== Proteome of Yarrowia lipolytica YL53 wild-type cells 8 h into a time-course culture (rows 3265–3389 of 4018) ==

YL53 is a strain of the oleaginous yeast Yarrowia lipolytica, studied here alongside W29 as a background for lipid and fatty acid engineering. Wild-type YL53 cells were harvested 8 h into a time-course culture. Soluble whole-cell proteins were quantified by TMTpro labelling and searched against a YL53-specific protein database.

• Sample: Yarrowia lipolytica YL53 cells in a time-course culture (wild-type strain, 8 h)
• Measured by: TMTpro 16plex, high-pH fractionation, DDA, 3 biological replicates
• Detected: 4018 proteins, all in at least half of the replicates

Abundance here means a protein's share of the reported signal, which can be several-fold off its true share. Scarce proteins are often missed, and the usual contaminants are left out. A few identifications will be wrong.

• Note:Similar to DMA2 E3 ubiquitin-protein ligase DMA2 (Saccharomyces cerevisiae (strain YJM789)) (YALI_CBS10739_F008170.1) [25 ppm]
• Note:Protein of unknown function (YALI_CBS10739_D000670.1) [25 ppm]
• Note:Similar to ATG4 Probable cysteine protease ATG4 (Yarrowia lipolytica (strain CLIB 122 / E 150)) (YALI_CBS10739_A004080.1) [25 ppm]
• Note:Similar to RIM9 pH-response regulator protein palI/RIM9 (Yarrowia lipolytica (strain CLIB 122 / E 150)) (YALI_CBS10739_F009410.1) [25 ppm]
• Note:Similar to smd2 Small nuclear ribonucleoprotein Sm D2 (Schizosaccharomyces pombe (strain 972 / ATCC 24843)) (YALI_CBS10739_F002890.1) [25 ppm]
• Note:Protein of unknown function (YALI_CBS10739_C008830.1) [25 ppm]
• Note:Similar to YALI0F21747g DNA damage-binding protein CMR1 (Yarrowia lipolytica (strain CLIB 122 / E 150)) (YALI_CBS10739_E013730.1) [25 ppm]
• Note:Similar to ATG3 Autophagy-related protein 3 (Yarrowia lipolytica (strain CLIB 122 / E 150)) (YALI_CBS10739_E010070.1) [25 ppm]
• Note:Similar to sec-61 Protein transport protein SEC61 subunit alpha (Neurospora crassa (strain ATCC 24698 / 74-OR23-1A / CBS 708.71 / DSM 1257 / FGSC 987)) (YALI_CBS10739_D009190.1) [25 ppm]
• Note:Similar to Man1b1 Endoplasmic reticulum mannosyl-oligosaccharide 1,2-alpha-mannosidase (Rattus norvegicus) (YALI_CBS10739_D008240.1) [25 ppm]
• Note:Protein of unknown function (YALI_CBS10739_F002180.1) [25 ppm]
• Note:Similar to DPH2 2-(3-amino-3-carboxypropyl)histidine synthase subunit 2 (Yarrowia lipolytica (strain CLIB 122 / E 150)) (YALI_CBS10739_A006290.1) [25 ppm]
• Note:Protein of unknown function (YALI_CBS10739_C008980.1) [25 ppm]
• Note:Similar to VMA3 V-type proton ATPase subunit c (Candida tropicalis) (YALI_CBS10739_E014830.1) [25 ppm]
• Note:Similar to YALI0E24651g Pheromone-regulated membrane protein 10 (Yarrowia lipolytica (strain CLIB 122 / E 150)) (YALI_CBS10739_E010170.1) [25 ppm]
• Note:Protein of unknown function (YALI_CBS10739_F004630.1) [25 ppm]
• Note:Protein of unknown function (YALI_CBS10739_C004890.1) [25 ppm]
• Note:Similar to Arl8a ADP-ribosylation factor-like protein 8A (Mus musculus) (YALI_CBS10739_E004880.1) [25 ppm]
• Note:Protein of unknown function (YALI_CBS10739_F009400.1) [25 ppm]
• Note:Protein of unknown function (YALI_CBS10739_E000300.1) [25 ppm]
• Note:Protein of unknown function (YALI_CBS10739_F003850.1) [25 ppm]
• Note:Similar to CDC4 Cell division control protein 4 (Candida albicans) (YALI_CBS10739_C011320.1) [25 ppm]
• Note:Protein of unknown function (YALI_CBS10739_F007870.1) [25 ppm]
• Note:Similar to SPBC4B4.01c Pantothenate kinase (Schizosaccharomyces pombe (strain 972 / ATCC 24843)) (YALI_CBS10739_D010440.1) [25 ppm]
• Note:Similar to SSL1 General transcription and DNA repair factor IIH subunit SSL1 (Saccharomyces cerevisiae (strain ATCC 204508 / S288c)) (YALI_CBS10739_D011020.1) [25 ppm]
• Note:Similar to kif7 Kinesin-like protein kif7 (Danio rerio) (YALI_CBS10739_D009850.1) [25 ppm]
• Note:Similar to FMP30 N-acyl-phosphatidylethanolamine-hydrolyzing phospholipase D, mitochondrial (Saccharomyces cerevisiae (strain ATCC 204508 / S288c)) (YALI_CBS10739_C010280.1) [25 ppm]
• Note:Similar to vam6 Vacuolar morphogenesis protein 6 (Schizosaccharomyces pombe (strain 972 / ATCC 24843)) (YALI_CBS10739_C007140.1) [24 ppm]
• Note:Similar to YGL082W Uncharacterized protein YGL082W (Saccharomyces cerevisiae (strain ATCC 204508 / S288c)) (YALI_CBS10739_E005780.1) [24 ppm]
• Note:Similar to IND1 Iron-sulfur protein IND1 (Yarrowia lipolytica (strain CLIB 122 / E 150)) (YALI_CBS10739_C010160.1) [24 ppm]
• Note:Similar to CUE3 RQC trigger complex subunit CUE3 (Saccharomyces cerevisiae (strain ATCC 204508 / S288c)) (YALI_CBS10739_C010120.1) [24 ppm]
• Note:Similar to CAF17 Putative transferase CAF17, mitochondrial (Yarrowia lipolytica (strain CLIB 122 / E 150)) (YALI_CBS10739_D006400.1) [24 ppm]
• Note:Protein of unknown function (YALI_CBS10739_F004790.1) [24 ppm]
• Note:Similar to nrk1 Nicotinamide riboside kinase (Schizosaccharomyces pombe (strain 972 / ATCC 24843)) (YALI_CBS10739_C008440.1) [24 ppm]
• Note:Similar to trm9 tRNA (carboxymethyluridine(34)-5-O)-methyltransferase (Schizosaccharomyces pombe (strain 972 / ATCC 24843)) (YALI_CBS10739_D005310.1) [24 ppm]
• Note:Similar to prp10 U2 snRNP component prp10 (Schizosaccharomyces pombe (strain 972 / ATCC 24843)) (YALI_CBS10739_C011000.1) [24 ppm]
• Note:Similar to SPAC167.07c Probable E3 ubiquitin protein ligase C167.07c (Schizosaccharomyces pombe (strain 972 / ATCC 24843)) (YALI_CBS10739_A006430.1) [24 ppm]
• Note:Similar to FPG1 Formamidopyrimidine-DNA glycosylase (Arabidopsis thaliana) (YALI_CBS10739_F003290.1) [24 ppm]
• Note:Similar to YNL040W Putative alanyl-tRNA editing protein alaX (Saccharomyces cerevisiae (strain ATCC 204508 / S288c)) (YALI_CBS10739_E001930.1) [24 ppm]
• Note:Protein of unknown function (YALI_CBS10739_D009460.1) [24 ppm]
• Note:Similar to PRP5 Pre-mRNA-processing ATP-dependent RNA helicase PRP5 (Yarrowia lipolytica (strain CLIB 122 / E 150)) (YALI_CBS10739_C002090.1) [24 ppm]
• Note:Similar to rca-1 Myb-like DNA-binding protein myb-1 (Neurospora crassa (strain ATCC 24698 / 74-OR23-1A / CBS 708.71 / DSM 1257 / FGSC 987)) (YALI_CBS10739_D008680.1) [24 ppm]
• Note:Similar to GPN2 GPN-loop GTPase 2 (Saccharomyces cerevisiae (strain ATCC 204508 / S288c)) (YALI_CBS10739_D008110.1) [24 ppm]
• Note:Similar to APM3 AP-3 complex subunit mu (Eremothecium gossypii (strain ATCC 10895 / CBS 109.51 / FGSC 9923 / NRRL Y-1056)) (YALI_CBS10739_D007210.1) [24 ppm]
• Note:Similar to csnB COP9 signalosome complex subunit 2 (Emericella nidulans (strain FGSC A4 / ATCC 38163 / CBS 112.46 / NRRL 194 / M139)) (YALI_CBS10739_F007030.1) [24 ppm]
• Note:Similar to GRP2 Putative NADPH-dependent methylglyoxal reductase GRP2 (Candida albicans (strain SC5314 / ATCC MYA-2876)) (YALI_CBS10739_F003920.1) [24 ppm]
• Note:Protein of unknown function (YALI_CBS10739_A000820.1) [24 ppm]
• Note:Similar to Prpf8 Pre-mRNA-processing-splicing factor 8 (Mus musculus) (YALI_CBS10739_C004270.1) [24 ppm]
• Note:Similar to ies2 INO80 complex subunit 2 (Schizosaccharomyces pombe (strain 972 / ATCC 24843)) (YALI_CBS10739_D006330.1) [24 ppm]
• Note:Similar to ALE1 Lysophospholipid acyltransferase (Saccharomyces cerevisiae (strain ATCC 204508 / S288c)) (YALI_CBS10739_F007790.1) [24 ppm]
• Note:Protein of unknown function (YALI_CBS10739_F003240.1) [24 ppm]
• Note:Protein of unknown function (YALI_CBS10739_E009110.1) [24 ppm]
• Note:Similar to dus2 tRNA-dihydrouridine(20) synthase (YALI_CBS10739_E016680.1) [23 ppm]
• Note:Similar to VRG4 GDP-mannose transporter (Yarrowia lipolytica (strain CLIB 122 / E 150)) (VRG4) [23 ppm]
• Note:Similar to gpi12 Probable N-acetylglucosaminyl-phosphatidylinositol de-N-acetylase (Schizosaccharomyces pombe (strain 972 / ATCC 24843)) (YALI_CBS10739_E008990.1) [23 ppm]
• Note:Similar to ATG13 Autophagy-related protein 13 (Yarrowia lipolytica (strain CLIB 122 / E 150)) (ATG13) [23 ppm]
• Note:Protein of unknown function (YALI_CBS10739_B006470.1) [23 ppm]
• Note:Similar to KU70 ATP-dependent DNA helicase II subunit 1 (Yarrowia lipolytica (strain CLIB 122 / E 150)) (KU70) [23 ppm]
• Note:Similar to CEF1 Pre-mRNA-splicing factor CEF1 (Yarrowia lipolytica (strain CLIB 122 / E 150)) (YALI_CBS10739_D008200.1) [23 ppm]
• Note:Similar to ELOC Elongin-C (Bos taurus) (YALI_CBS10739_A001250.1) [23 ppm]
• Note:Similar to fft2 ATP-dependent helicase fft2 (Schizosaccharomyces pombe (strain 972 / ATCC 24843)) (YALI_CBS10739_E016620.1) [23 ppm]
• Note:Similar to RRP36 rRNA biogenesis protein RRP36 (Yarrowia lipolytica (strain CLIB 122 / E 150)) (RRP36) [23 ppm]
• Note:Similar to SCC2 Sister chromatid cohesion protein 2 (Eremothecium gossypii (strain ATCC 10895 / CBS 109.51 / FGSC 9923 / NRRL Y-1056)) (YALI_CBS10739_A004420.1) [23 ppm]
• Note:Protein of unknown function (YALI_CBS10739_C001920.1) [23 ppm]
• Note:Protein of unknown function (YALI_CBS10739_B000800.1) [23 ppm]
• Note:Similar to NOP8 60S ribosome subunit biogenesis protein NOP8 (Saccharomyces cerevisiae (strain ATCC 204508 / S288c)) (YALI_CBS10739_A004760.1) [23 ppm]
• Note:Protein of unknown function (YALI_CBS10739_B004620.1) [23 ppm]
• Note:Similar to SPBC25B2.10 Universal stress protein A family protein C25B2.10 (Schizosaccharomyces pombe (strain 972 / ATCC 24843)) (YALI_CBS10739_D010590.1) [23 ppm]
• Note:Similar to MTC5 Maintenance of telomere capping protein 5 (Saccharomyces cerevisiae (strain ATCC 204508 / S288c)) (YALI_CBS10739_A005800.1) [23 ppm]
• Note:Similar to prp39 Pre-mRNA-processing factor 39 (Schizosaccharomyces pombe (strain 972 / ATCC 24843)) (YALI_CBS10739_D006520.1) [23 ppm]
• Note:Similar to OMA1 Mitochondrial metalloendopeptidase OMA1 (Saccharomyces cerevisiae (strain ATCC 204508 / S288c)) (YALI_CBS10739_F004290.1) [23 ppm]
• Note:Similar to TIM17 Mitochondrial import inner membrane translocase subunit TIM17 (Saccharomyces cerevisiae (strain ATCC 204508 / S288c)) (YALI_CBS10739_E006220.1) [23 ppm]
• Note:Similar to SPC19 DASH complex subunit SPC19 (Yarrowia lipolytica (strain CLIB 122 / E 150)) (SPC19) [23 ppm]
• Note:Similar to RIM2 Mitochondrial carrier protein RIM2 (Saccharomyces cerevisiae (strain ATCC 204508 / S288c)) (YALI_CBS10739_F002350.1) [23 ppm]
• Note:Similar to PRP28 Pre-mRNA-splicing ATP-dependent RNA helicase PRP28 (Yarrowia lipolytica (strain CLIB 122 / E 150)) (YALI_CBS10739_E016460.1) [23 ppm]
• YALI_CBS10739_D001070.1 [23 ppm]
• Note:Protein of unknown function (YALI_CBS10739_D007530.1) [23 ppm]
• Note:Protein of unknown function (YALI_CBS10739_B001930.1) [23 ppm]
• Note:Protein of unknown function (YALI_CBS10739_E012300.1) [23 ppm]
• Note:Protein of unknown function (YALI_CBS10739_C004630.1) [23 ppm]
• Note:Protein of unknown function (YALI_CBS10739_D009320.1) [23 ppm]
• Note:Similar to TMBIM4 Protein lifeguard 4 (Homo sapiens) (YALI_CBS10739_C004720.1) [23 ppm]
• Note:Similar to ROX3 Mediator of RNA polymerase II transcription subunit 19 (Yarrowia lipolytica (strain CLIB 122 / E 150)) (ROX3) [23 ppm]
• Note:Similar to SmD1 Probable small nuclear ribonucleoprotein Sm D1 (Drosophila melanogaster) (YALI_CBS10739_A001640.3) [23 ppm]
• Note:Similar to RPB9 DNA-directed RNA polymerase II subunit RPB9 (Eremothecium gossypii (strain ATCC 10895 / CBS 109.51 / FGSC 9923 / NRRL Y-1056)) (YALI_CBS10739_F007320.1) [23 ppm]
• Note:Protein of unknown function (YALI_CBS10739_D000310.1) [23 ppm]
• Note:Similar to SPAC3H8.02 CRAL-TRIO domain-containing protein C3H8.02 (Schizosaccharomyces pombe (strain 972 / ATCC 24843)) (YALI_CBS10739_E009640.1) [23 ppm]
• Note:Similar to POLD2 DNA polymerase delta small subunit (Arabidopsis thaliana) (YALI_CBS10739_D002060.1) [22 ppm]
• Note:Similar to ATG1 Serine/threonine-protein kinase ATG1 (Yarrowia lipolytica (strain CLIB 122 / E 150)) (YALI_CBS10739_D010410.1) [22 ppm]
• Note:Similar to DDB_G0272012 Putative fatty acid elongase DDB_G0272012 (Dictyostelium discoideum) (YALI_CBS10739_F002960.1) [22 ppm]
• Note:Similar to creB Probable ubiquitin carboxyl-terminal hydrolase creB (Aspergillus oryzae (strain ATCC 42149 / RIB 40)) (YALI_CBS10739_F000800.1) [22 ppm]
• Note:Similar to TTC1 Tetratricopeptide repeat protein 1 (Homo sapiens) (YALI_CBS10739_F005380.1) [22 ppm]
• Note:Similar to FLC1 Flavin carrier protein 1 (Saccharomyces cerevisiae (strain ATCC 204508 / S288c)) (YALI_CBS10739_E008640.1) [22 ppm]
• Note:Protein of unknown function (YALI_CBS10739_A002920.1) [22 ppm]
• Note:Similar to SPCC1235.04c Probable FAD synthase (Schizosaccharomyces pombe (strain 972 / ATCC 24843)) (YALI_CBS10739_D010490.1) [22 ppm]
• Note:Similar to SPAC3H8.02 CRAL-TRIO domain-containing protein C3H8.02 (Schizosaccharomyces pombe (strain 972 / ATCC 24843)) (YALI_CBS10739_C002140.1) [22 ppm]
• Note:Similar to AREA Nitrogen regulatory protein areA (Gibberella fujikuroi) (YALI_CBS10739_D008360.1) [22 ppm]
• Note:Protein of unknown function (YALI_CBS10739_E001090.1) [22 ppm]
• Note:Similar to HVA22B HVA22-like protein b (Arabidopsis thaliana) (YALI_CBS10739_E002620.1) [22 ppm]
• Note:Protein of unknown function (YALI_CBS10739_C001220.1) [22 ppm]
• Note:Similar to NDC80 Probable kinetochore protein NDC80 (Yarrowia lipolytica (strain CLIB 122 / E 150)) (YALI_CBS10739_C007250.1) [22 ppm]
• Note:Similar to pncA Nicotinamidase (Acinetobacter baylyi (strain ATCC 33305 / BD413 / ADP1)) (YALI_CBS10739_A006790.1) [22 ppm]
• Note:Similar to EFM2 Protein-lysine N-methyltransferase EFM2 (Saccharomyces cerevisiae (strain ATCC 204508 / S288c)) (YALI_CBS10739_C001470.1) [22 ppm]
• Note:Similar to CPT1 Cholinephosphotransferase 1 (Saccharomyces cerevisiae (strain ATCC 204508 / S288c)) (YALI_CBS10739_C004410.1) [22 ppm]
• Note:Similar to MRX11 MIOREX complex component 11 (Saccharomyces cerevisiae (strain ATCC 204508 / S288c)) (YALI_CBS10739_C004310.1) [22 ppm]
• Note:Similar to cog4 Conserved oligomeric Golgi complex subunit 4 (Schizosaccharomyces pombe (strain 972 / ATCC 24843)) (YALI_CBS10739_D001270.1) [22 ppm]
• Note:Protein of unknown function (YALI_CBS10739_D010080.1) [22 ppm]
• Note:Protein of unknown function (YALI_CBS10739_C007390.1) [22 ppm]
• Note:Similar to CSC1 Calcium permeable stress-gated cation channel 1 (Saccharomyces cerevisiae (strain ATCC 204508 / S288c)) (YALI_CBS10739_E013860.1) [22 ppm]
• Note:Similar to KU80 ATP-dependent DNA helicase II subunit 2 (Yarrowia lipolytica (strain CLIB 122 / E 150)) (KU80) [22 ppm]
• Note:Similar to ARB_06966 Altered inheritance of mitochondria protein 6 homolog ARB_06966 (Arthroderma benhamiae (strain ATCC MYA-4681 / CBS 112371)) (YALI_CBS10739_D002360.1) [22 ppm]
• Note:Similar to PTC1 Protein phosphatase 2C homolog 1 (Saccharomyces cerevisiae (strain ATCC 204508 / S288c)) (YALI_CBS10739_C001340.1) [22 ppm]
• Note:Protein of unknown function (YALI_CBS10739_E001480.1) [22 ppm]
• Note:Protein of unknown function (YALI_CBS10739_E005400.1) [22 ppm]
• Note:Similar to LSB6 Phosphatidylinositol 4-kinase LSB6 (Saccharomyces cerevisiae (strain ATCC 204508 / S288c)) (YALI_CBS10739_A000900.1) [22 ppm]
• Note:Protein of unknown function (YALI_CBS10739_E001980.1) [22 ppm]
• Note:Similar to SPAC1071.09c Uncharacterized J domain-containing protein C1071.09c (Schizosaccharomyces pombe (strain 972 / ATCC 24843)) (YALI_CBS10739_E006840.1) [22 ppm]
• Note:Similar to CET1 mRNA-capping enzyme subunit beta (Yarrowia lipolytica (strain CLIB 122 / E 150)) (YALI_CBS10739_F003400.1) [21 ppm]
• Note:Protein of unknown function (YALI_CBS10739_D003080.1) [21 ppm]
• Note:Protein of unknown function (YALI_CBS10739_E001640.1) [21 ppm]
• Note:Similar to CWC24 Pre-mRNA-splicing factor CWC24 (Yarrowia lipolytica (strain CLIB 122 / E 150)) (CWC24) [21 ppm]
• Note:Similar to UBC6 Ubiquitin-conjugating enzyme E2 6 (Candida glabrata (strain ATCC 2001 / BCRC 20586 / JCM 3761 / NBRC 0622 / NRRL Y-65 / CBS 138)) (YALI_CBS10739_D004860.1) [21 ppm]
• Note:Similar to MCP2 ABC1 family protein MCP2 (Saccharomyces cerevisiae (strain ATCC 204508 / S288c)) (YALI_CBS10739_B000650.1) [21 ppm]
• Note:Similar to TRY3 Transcriptional regulator of yeast form adherence 3 (Candida albicans (strain SC5314 / ATCC MYA-2876)) (YALI_CBS10739_E011750.1) [21 ppm]
• Note:Protein of unknown function (YALI_CBS10739_C001710.1) [21 ppm]